## Proteins co-purifying with Myc-tagged wild-type CBL from human HEK293 cells

Myc-tagged wild-type CBL, an E3 ubiquitin ligase that tags activated receptor tyrosine kinases for degradation, was overexpressed in HEK293 cells and captured with a Myc trap. Its co-purifying proteins were compared with those from cells carrying the empty Myc vector, so proteins enriched over the vector control are candidate CBL partners. Cells were not stimulated with growth factor.

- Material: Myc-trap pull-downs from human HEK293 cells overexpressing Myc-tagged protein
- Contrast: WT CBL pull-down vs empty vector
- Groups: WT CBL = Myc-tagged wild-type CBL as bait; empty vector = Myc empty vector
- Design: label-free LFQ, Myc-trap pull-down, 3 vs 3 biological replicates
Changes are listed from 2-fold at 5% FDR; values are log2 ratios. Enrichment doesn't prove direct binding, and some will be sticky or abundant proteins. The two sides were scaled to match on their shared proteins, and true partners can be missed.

Of 250 proteins compared, 6 were enriched.

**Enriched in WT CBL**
symbol	name	log2_fold_change	replicates_agreeing
HSPA9	Stress-70 protein, mitochondrial	+1.8	3/3
YWHAG	14-3-3 protein gamma	+1.5	3/3
HSPA5	Endoplasmic reticulum chaperone BiP	+1.3	3/3
HEL-S-103	Heat shock 70 kDa protein 1A/1B	+1.2	3/3
HSPA8	Heat shock cognate 71 kDa protein	+1.1	3/3

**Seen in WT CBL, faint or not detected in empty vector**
gene_name	protein_name	replicates_detected
CBL	E3 ubiquitin-protein ligase CBL	3/3

Besides the bait itself, the enriched proteins are mainly HSP70-family chaperones (mitochondrial HSPA9, ER-resident BiP, cytosolic HSPA1A/1B and HSPA8) and 14-3-3 gamma. Chaperones often bind overexpressed bait proteins, so their enrichment may reflect folding of the excess tagged protein rather than a specific signalling partnership.